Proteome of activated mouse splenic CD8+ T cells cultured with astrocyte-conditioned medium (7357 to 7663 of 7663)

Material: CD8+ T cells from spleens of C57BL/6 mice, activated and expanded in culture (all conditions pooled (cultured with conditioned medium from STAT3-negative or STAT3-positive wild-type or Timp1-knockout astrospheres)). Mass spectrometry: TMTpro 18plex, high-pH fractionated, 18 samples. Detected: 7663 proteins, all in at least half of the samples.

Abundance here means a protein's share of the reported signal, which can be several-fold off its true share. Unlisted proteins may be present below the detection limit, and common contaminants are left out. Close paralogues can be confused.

| gene | description | share (ppm) |
| --- | --- | --- |
| Slc31a1 | High affinity copper uptake protein 1 | 4.3 |
| Pgap1 | GPI inositol-deacylase | 4.3 |
| Cir1 | Corepressor interacting with RBPJ 1 | 4.3 |
| Arhgap29 | Rho GTPase-activating protein 29 | 4.2 |
| Trim11 | E3 ubiquitin-protein ligase TRIM11 | 4.2 |
| Eya4 | Protein phosphatase EYA4 | 4.2 |
| Csnk1e | Casein kinase I isoform epsilon | 4.2 |
| Fancg | Fanconi anemia group G protein homolog | 4.2 |
| Ccdc85c | Coiled-coil domain-containing protein 85C | 4.2 |
| Agrn | Agrin | 4.2 |
| Snapc4 | snRNA-activating protein complex subunit 4 | 4.2 |
| Accs | 1-aminocyclopropane-1-carboxylate synthase-like protein 1 | 4.2 |
| Nostrin | Nostrin | 4.1 |
| Oasl1 | 2'-5'-oligoadenylate synthase-like protein 1 | 4.1 |
| Yif1a | Protein YIF1A | 4.1 |
| Gspt2 | Eukaryotic peptide chain release factor GTP-binding subunit ERF3B | 4.1 |
| Cep120 | Centrosomal protein of 120 kDa | 4.1 |
| Rps6kc1 | Ribosomal protein S6 kinase delta-1 | 4.1 |
| Cryl1 | Lambda-crystallin homolog | 4.1 |
| Tbc1d30 | TBC1 domain family member 30 | 4 |
| Ift20 | Intraflagellar transport protein 20 homolog | 4 |
| Pttg1 | Securin | 4 |
| Polh | DNA polymerase eta | 4 |
| Bicral | BRD4-interacting chromatin-remodeling complex-associated protein-like | 4 |
| Ppp2r5b | Serine/threonine-protein phosphatase 2A 56 kDa regulatory subunit beta isoform | 3.9 |
| Fcgrt | IgG receptor FcRn large subunit p51 | 3.9 |
| Sox5 | Transcription factor SOX-5 | 3.9 |
| Calhm2 | Calcium homeostasis modulator protein 2 | 3.9 |
| Bmpr2 | Bone morphogenetic protein receptor type-2 | 3.9 |
| Dennd2b | DENN domain-containing protein 2B | 3.9 |
| Setdb2 | Histone-lysine N-methyltransferase SETDB2 | 3.9 |
| Stap2 | Signal-transducing adaptor protein 2 | 3.9 |
| Fis1 | Mitochondrial fission 1 protein | 3.8 |
| Ccndbp1 | Cyclin-D1-binding protein 1 | 3.8 |
| Znf608 | Zinc finger protein 608 | 3.8 |
| Ngrn | Neugrin | 3.8 |
| Cdin1 | CDAN1-interacting nuclease 1 | 3.8 |
| Xylt2 | Xylosyltransferase 2 | 3.8 |
| Srgn | Serglycin | 3.8 |
| Ippk | Inositol-pentakisphosphate 2-kinase | 3.8 |
| Phactr2 | Phosphatase and actin regulator | 3.7 |
| Ccdc126 | Coiled-coil domain-containing protein 126 | 3.7 |
| Usp20 | Ubiquitin carboxyl-terminal hydrolase 20 | 3.7 |
| Eif4ebp1 | Eukaryotic translation initiation factor 4E-binding protein 1 | 3.7 |
| Blzf1 | Golgin-45 | 3.7 |
| Cdc42ep1 | Cdc42 effector protein 1 | 3.7 |
| Dnajc14 | DnaJ homolog subfamily C member 14 | 3.7 |
| Mettl18 | Histidine protein methyltransferase 1 homolog | 3.7 |
| Fam234b | Protein FAM234B | 3.7 |
| Mapkbp1 | Mitogen-activated protein kinase-binding protein 1 | 3.7 |
| Gpbp1 | Vasculin | 3.7 |
| Cd300lf | CMRF35-like molecule 1 | 3.7 |
| Aagab | Alpha- and gamma-adaptin-binding protein p34 | 3.7 |
| Ash1l | Histone-lysine N-methyltransferase ASH1L | 3.7 |
| Rgs18 | Regulator of G-protein signaling 18 | 3.7 |
| Mier3 | Mesoderm induction early response protein 3 | 3.7 |
| Med30 | Mediator of RNA polymerase II transcription subunit 30 | 3.7 |
| Sgip1 | SH3-containing GRB2-like protein 3-interacting protein 1 | 3.7 |
| Akip1 | A-kinase-interacting protein 1 | 3.6 |
| Evi2a | Protein EVI2A | 3.6 |
| Spire1 | Protein spire homolog 1 | 3.6 |
| Nme6 | Nucleoside diphosphate kinase 6 | 3.6 |
| Setd1b | Histone-lysine N-methyltransferase SETD1B | 3.6 |
| Trak1 | Trafficking kinesin-binding protein 1 | 3.6 |
| Hrob | Homologous recombination OB-fold protein | 3.6 |
| Bet1 | BET1 homolog | 3.6 |
| Irf7 | Interferon regulatory factor 7 | 3.6 |
| Farp2 | FERM, ARHGEF and pleckstrin domain-containing protein 2 | 3.6 |
| B4galt3 | Beta-1,4-galactosyltransferase 3 | 3.6 |
| Atp10a | Phospholipid-transporting ATPase VA | 3.6 |
| Tomm40l | Mitochondrial import receptor subunit TOM40B | 3.5 |
| Cep164 | Centrosomal protein of 164 kDa | 3.5 |
| Camsap3 | Calmodulin-regulated spectrin-associated protein 3 | 3.5 |
| Errfi1 | ERBB receptor feedback inhibitor 1 | 3.5 |
| Znf746 | Zinc finger protein 746 | 3.5 |
| Heca | Hdc homolog, cell cycle regulator | 3.5 |
| Arhgap32 | Rho GTPase-activating protein 32 | 3.5 |
| Net1 | Neuroepithelial cell-transforming gene 1 protein | 3.5 |
| Slc67a1 | Solute carrier family 22 member 18 | 3.5 |
| Rpgr | X-linked retinitis pigmentosa GTPase regulator | 3.5 |
| Agap3 | Arf-GAP with GTPase, ANK repeat and PH domain-containing protein 3 | 3.5 |
| Lilrb4a | Leukocyte immunoglobulin-like receptor subfamily B member 4A | 3.5 |
| Med28 | Mediator of RNA polymerase II transcription subunit 28 | 3.5 |
| Palld/Mypn | Palladin | 3.5 |
| Lrp12 | Low-density lipoprotein receptor-related protein 12 | 3.5 |
| Ptov1 | Prostate tumor-overexpressed gene 1 protein homolog | 3.5 |
| Meak7 | MTOR-associated protein MEAK7 | 3.4 |
| Trappc14 | Trafficking protein particle complex subunit 14 | 3.4 |
| Hmcn2 | Hemicentin-2 | 3.4 |
| Bcl6 | B-cell lymphoma 6 protein homolog | 3.4 |
| Tp53 | Cellular tumor antigen p53 | 3.3 |
| Tpgs1 | Tubulin polyglutamylase complex subunit 1 | 3.3 |
| Znf787 | Zinc finger protein 787 | 3.3 |
| Tacc2 | Transforming acidic coiled-coil-containing protein 2 | 3.3 |
| Mrnip | MRN complex-interacting protein | 3.3 |
| Aff3 | AF4/FMR2 family member 3 | 3.3 |
| Znf511 | Zinc finger protein 511 | 3.3 |
| Zranb3 | DNA annealing helicase and endonuclease ZRANB3 | 3.3 |
| Dse | Dermatan-sulfate epimerase | 3.3 |
| Trim3 | Tripartite motif-containing protein 3 | 3.3 |
| Uqcc4 | Ubiquinol-cytochrome c reductase complex assembly factor 4 | 3.2 |
| Mtfmt | Methionyl-tRNA formyltransferase, mitochondrial | 3.2 |
| Msantd2 | Myb/SANT-like DNA-binding domain-containing protein 2 | 3.2 |
| Mtmr14 | Phosphatidylinositol-3,5-bisphosphate 3-phosphatase MTMR14 | 3.2 |
| Crppa | D-ribitol-5-phosphate cytidylyltransferase | 3.2 |
| Hemk2 | Methyltransferase HEMK2 | 3.2 |
| Cdkn2c | Cyclin-dependent kinase 4 inhibitor C | 3.2 |
| Mbnl3 | Muscleblind-like protein 3 | 3.2 |
| Dcdc2 | Doublecortin domain-containing protein 2 | 3.2 |
| Med6 | Mediator of RNA polymerase II transcription subunit 6 | 3.2 |
| F8 | Coagulation factor VIII | 3.2 |
| Usp54 | Ubiquitin carboxyl-terminal hydrolase 54 | 3.2 |
| Kxd1 | KxDL motif-containing protein 1 | 3.2 |
| Cpeb3 | Cytoplasmic polyadenylation element-binding protein 3 | 3.1 |
| Wrap53 | Telomerase Cajal body protein 1 | 3.1 |
| Eppk1 | Epiplakin | 3.1 |
| Kmt2e | Inactive histone-lysine N-methyltransferase 2E | 3.1 |
| Proser1 | Proline and serine-rich protein 1 | 3.1 |
| Spata2 | Spermatogenesis-associated protein 2 | 3 |
| Psen2 | Presenilin-2 | 3 |
| Sp4 | Transcription factor Sp4 | 3 |
| Orai2 | Protein orai-2 | 3 |
| Hsh2d | Hematopoietic SH2 domain-containing protein | 3 |
| Rab11fip5 | Rab11 family-interacting protein 5 | 3 |
| Ccdc66 | Coiled-coil domain-containing protein 66 | 3 |
| Zfp275 | Zinc finger protein 275 | 3 |
| Tmem104 | Transmembrane protein 104 | 3 |
| Dpy30 | Protein dpy-30 homolog | 3 |
| Zc3h6 | Zinc finger CCCH domain-containing protein 6 | 3 |
| Znf524 | Zinc finger protein 524 | 3 |
| Znf410 | Zinc finger protein 410 | 3 |
| Ifitm2 | Interferon-induced transmembrane protein 2 | 3 |
| Tnks/Tnks2 | Poly [ADP-ribose] polymerase tankyrase-1 | 3 |
| Enkd1 | Enkurin domain-containing protein 1 | 3 |
| Trim2 | Tripartite motif-containing protein 2 | 3 |
| Eif4ebp2 | Eukaryotic translation initiation factor 4E-binding protein 2 | 3 |
| Ccny | Cyclin-Y | 2.9 |
| Suv39h2 | Histone-lysine N-methyltransferase SUV39H2 | 2.9 |
| Tgfbrap1 | Transforming growth factor-beta receptor-associated protein 1 | 2.9 |
| Carmil1 | F-actin-uncapping protein LRRC16A | 2.9 |
| Cenpn | Centromere protein N | 2.9 |
| Zscan26 | Zinc finger and SCAN domain-containing protein 26 | 2.9 |
| Irak2 | Interleukin-1 receptor-associated kinase-like 2 | 2.9 |
| Bltp2 | Bridge-like lipid transfer protein family member 2 | 2.9 |
| Macroh2a2 | Core histone macro-H2A.2 | 2.9 |
| Cpne4 | Copine-4 | 2.9 |
| Ddx19b | RNA helicase | 2.9 |
| Gpr18 | N-arachidonyl glycine receptor | 2.9 |
| Spry4 | Protein sprouty homolog 4 | 2.9 |
| Evi2b | Protein EVI2B | 2.8 |
| Wdr83 | WD repeat domain-containing protein 83 | 2.8 |
| Trak2 | Trafficking protein, kinesin binding 2 | 2.8 |
| Thap12 | 52 kDa repressor of the inhibitor of the protein kinase | 2.8 |
| Kiaa0753 | Protein moonraker | 2.8 |
| Neurl2 | Neuralized-like protein 2 | 2.8 |
| Ptprk | Receptor-type tyrosine-protein phosphatase kappa | 2.8 |
| Arhgap39 | Rho GTPase-activating protein 39 | 2.8 |
| Mex3a | Mex3 RNA binding family member A | 2.8 |
| Hps1 | BLOC-3 complex member HPS1 | 2.8 |
| Sorbs2 | Sorbin and SH3 domain-containing protein 2 | 2.8 |
| Zbed6 | Zinc finger BED domain-containing protein 6 | 2.8 |
| Ung | Uracil-DNA glycosylase | 2.8 |
| Znf32 | Zinc finger protein 32 | 2.8 |
| Ttl | Tubulin--tyrosine ligase | 2.8 |
| Brwd3 | Bromodomain and WD repeat-containing protein 3 | 2.7 |
| Map4k3 | Mitogen-activated protein kinase kinase kinase kinase 3 | 2.7 |
| Pja2 | E3 ubiquitin-protein ligase Praja-2 | 2.7 |
| Trit1 | tRNA dimethylallyltransferase | 2.7 |
| Cry2 | Cryptochrome-2 | 2.7 |
| Q3TEI4 | Uncharacterized protein C15orf39 homolog | 2.7 |
| Inpp5e | Phosphatidylinositol polyphosphate 5-phosphatase type IV | 2.7 |
| Bad | Bcl2-associated agonist of cell death | 2.7 |
| Chrac1 | Chromatin accessibility complex protein 1 | 2.7 |
| Zfp189 | Zinc finger protein 189 | 2.7 |
| Zkscan3 | Zinc finger protein with KRAB and SCAN domains 3 | 2.7 |
| Plch1 | 1-phosphatidylinositol 4,5-bisphosphate phosphodiesterase eta-1 | 2.6 |
| Slc23a2 | Solute carrier family 23 member 2 | 2.6 |
| Tmem134 | Transmembrane protein 134 | 2.6 |
| Foxm1 | Forkhead box protein M1 | 2.6 |
| Zmym1 | Zinc finger, MYM domain containing 1 | 2.6 |
| Ccnyl1 | Cyclin-Y-like protein 1 | 2.6 |
| Rnf149 | E3 ubiquitin-protein ligase RNF149 | 2.6 |
| Rab29 | Ras-related protein Rab-7L1 | 2.6 |
| Taf1d | TATA box-binding protein-associated factor RNA polymerase I subunit D | 2.6 |
| Pkd2 | Polycystin-2 | 2.6 |
| Thap4 | Peroxynitrite isomerase THAP4 | 2.5 |
| Axin1 | Axin-1 | 2.5 |
| Hipk1 | Homeodomain-interacting protein kinase 1 | 2.5 |
| Jun | Transcription factor Jun | 2.5 |
| Glcci1 | Glucocorticoid-induced transcript 1 protein | 2.5 |
| Slc38a7 | Sodium-coupled neutral amino acid transporter 7 | 2.5 |
| Prpf40b | Pre-mRNA-processing factor 40 homolog B | 2.4 |
| Scarf2 | Scavenger receptor class F member 2 | 2.4 |
| Crybg3 | Beta/gamma crystallin domain-containing protein 3 | 2.4 |
| Znf414 | Zinc finger protein 414 | 2.4 |
| Atxn7 | Ataxin-7 | 2.4 |
| Rragd | Ras-related GTP-binding protein D | 2.4 |
| Poc1a | POC1 centriolar protein homolog A | 2.4 |
| Zdhhc18 | Palmitoyltransferase ZDHHC18 | 2.3 |
| Sall2 | Sal-like protein 2 | 2.3 |
| Cdc6 | Cell division control protein 6 homolog | 2.3 |
| Rnf6 | E3 ubiquitin-protein ligase RNF6 | 2.3 |
| Oip5 | Protein Mis18-beta | 2.3 |
| Parp8 | Protein mono-ADP-ribosyltransferase PARP8 | 2.3 |
| Arhgef17 | Rho guanine nucleotide exchange factor 17 | 2.3 |
| Zmym5 | Zinc finger MYM-type protein 5 | 2.3 |
| Cracd | Capping protein-inhibiting regulator of actin dynamics | 2.3 |
| Cfap298 | Cilia- and flagella-associated protein 298 | 2.3 |
| Rab11fip2 | Rab11 family-interacting protein 2 | 2.2 |
| Tmcc3 | Transmembrane and coiled-coil domain protein 3 | 2.2 |
| Ccdc138 | Coiled-coil domain-containing protein 138 | 2.2 |
| Tmem256 | Transmembrane protein 256 | 2.2 |
| Atp5mj | ATP synthase F(0) complex subunit j, mitochondrial | 2.1 |
| Fam13b | Protein FAM13B | 2.1 |
| Gab1 | GRB2-associated-binding protein 1 | 2.1 |
| Gpr143 | G-protein coupled receptor 143 | 2.1 |
| Mybl2 | Myb-related protein B | 2.1 |
| Ift57 | Intraflagellar transport protein 57 homolog | 2.1 |
| Vgll4 | Transcription cofactor vestigial-like protein 4 | 2.1 |
| Rab11a | Ras-related protein Rab-11A | 2 |
| Paxx | Protein PAXX | 2 |
| Chn2 | Beta-chimaerin | 2 |
| Zfp169 | Zinc finger protein 169 | 2 |
| Dnajc27 | DnaJ homolog subfamily C member 27 | 2 |
| Dynlt1 | Dynein light chain Tctex-type 1 | 2 |
| Selenoi | Ethanolaminephosphotransferase 1 | 1.9 |
| Caap1 | Caspase activity and apoptosis inhibitor 1 | 1.9 |
| Zfp831 | Zinc finger protein 831 | 1.9 |
| Rgl2 | Ral guanine nucleotide dissociation stimulator-like 2 | 1.9 |
| Gon4l | GON-4-like protein | 1.9 |
| Ski | Ski oncogene | 1.9 |
| Mllt10 | Protein AF-10 | 1.9 |
| Shroom1 | Protein Shroom1 | 1.9 |
| Rab40c | Ras-related protein Rab-40C | 1.9 |
| Zfp747l1 | Zinc finger protein 747 like 1 | 1.9 |
| Ccdc9b | Coiled-coil domain-containing protein 9B | 1.9 |
| Dcun1d4 | DCN1-like protein 4 | 1.9 |
| Tab3 | TGF-beta-activated kinase 1 and MAP3K7-binding protein 3 | 1.8 |
| Relt | Tumor necrosis factor receptor superfamily member 19L | 1.8 |
| Zfp444 | Zinc finger protein 444 | 1.8 |
| Sipa1l2 | Signal-induced proliferation-associated 1-like protein 2 | 1.8 |
| Ccdc71 | Coiled-coil domain-containing protein 71 | 1.8 |
| Casp4 | Caspase-4 | 1.8 |
| Commd9 | COMM domain-containing protein 9 | 1.8 |
| Snx16 | Sorting nexin-16 | 1.8 |
| Cdc42ep3 | Cdc42 effector protein 3 | 1.8 |
| Wwc2 | Protein WWC2 | 1.8 |
| Kcnn4 | Intermediate conductance calcium-activated potassium channel protein 4 | 1.8 |
| Zfp26 | Zinc finger protein 26 | 1.7 |
| Prkce | Protein kinase C epsilon type | 1.7 |
| Eya1 | Protein phosphatase EYA1 | 1.7 |
| Fam8a1 | Family with sequence similarity 8, member A1 | 1.7 |
| Stil | SCL-interrupting locus protein homolog | 1.7 |
| Ube2t | Ubiquitin-conjugating enzyme E2 T | 1.7 |
| Sec61g | Protein transport protein Sec61 subunit gamma | 1.7 |
| Atxn1 | Ataxin-1 | 1.7 |
| Esrra | Steroid hormone receptor ERR1 | 1.7 |
| Ss18 | Protein SSXT | 1.6 |
| Paip2 | Polyadenylate-binding protein-interacting protein 2 | 1.6 |
| Fam110a | Protein FAM110A | 1.6 |
| Adamts4 | A disintegrin and metalloproteinase with thrombospondin motifs 4 | 1.6 |
| Tbc1d14 | TBC1 domain family member 14 | 1.6 |
| Nav2 |  | 1.5 |
| Nsmce4a | Non-structural maintenance of chromosomes element 4 | 1.5 |
| Plekhg5 | Pleckstrin homology domain-containing family G member 5 | 1.5 |
| Fam219a | Protein FAM219A | 1.5 |
| Tsc22d2 | TSC22 domain family protein 2 | 1.5 |
| Actbl2 | Beta-actin-like protein 2 | 1.5 |
| Cdc25c | M-phase inducer phosphatase 3 | 1.5 |
| Lnx2 | Ligand of Numb protein X 2 | 1.4 |
| Fhip1b | FHF complex subunit HOOK-interacting protein 1B | 1.4 |
| Arf4 | ADP-ribosylation factor 4 | 1.4 |
| Rnf34 | E3 ubiquitin-protein ligase RNF34 | 1.3 |
| Pagr1a | PAXIP1-associated glutamate-rich protein 1A | 1.3 |
| Ripor1 | Rho family-interacting cell polarization regulator 1 | 1.3 |
| Ankrd50 | Ankyrin repeat domain 50 | 1.3 |
| Zfp7 | Zinc finger protein 7 | 1.2 |
| Tmem238 | Transmembrane protein 238 | 1.2 |
| Zfp395 | Zinc finger protein 395 | 1.2 |
| Frs2 | Fibroblast growth factor receptor substrate 2 | 1.2 |
| Cep95 | Centrosomal protein of 95 kDa | 1.2 |
| Zfp280b | Zinc finger protein 280B | 1.2 |
| Pde4a | 3',5'-cyclic-AMP phosphodiesterase 4A | 1.2 |
| Nfya | Nuclear transcription factor Y subunit alpha | 1.1 |
| Mib2 | E3 ubiquitin-protein ligase MIB2 | 1.1 |
| Rnf187 | E3 ubiquitin-protein ligase RNF187 | 1 |
| Tpd52 | Tumor protein D52 | 0.98 |
| Sar1a | Small COPII coat GTPase SAR1A | 0.97 |
| Znf768 | Zinc finger protein 768 | 0.95 |
| Rpain | RPA-interacting protein | 0.94 |
| Col12a1 | Collagen alpha-1(XII) chain | 0.93 |
| Rest | RE1-silencing transcription factor | 0.9 |
| Ptp4a3 | Protein tyrosine phosphatase type IVA 3 | 0.82 |
| Nlk | Serine/threonine-protein kinase NLK | 0.82 |
| Armcx3 | Armadillo repeat-containing X-linked protein 3 | 0.79 |
| C2cd3 | C2 domain-containing protein 3 | 0.76 |
| Vamp5 | Vesicle-associated membrane protein 5 | 0.76 |
| Tepsin | AP-4 complex accessory subunit Tepsin | 0.59 |
| Pnrc1 | Proline-rich nuclear receptor coactivator 1 | 0.56 |
| Sec22a | Vesicle-trafficking protein SEC22a | 0.56 |
| Acd | Adrenocortical dysplasia protein | 0.56 |
| Lipe | Hormone-sensitive lipase | 0.55 |
| Mllt11 | Protein AF1q | 0.5 |
| Mcrip2 | MAPK regulated corepressor interacting protein 2 | 0.46 |
| Dolk | Dolichol kinase | 0.37 |
| G6pc3 | Glucose-6-phosphatase 3 | 0.28 |
| Fbxo10 | F-box only protein 10 | 0.24 |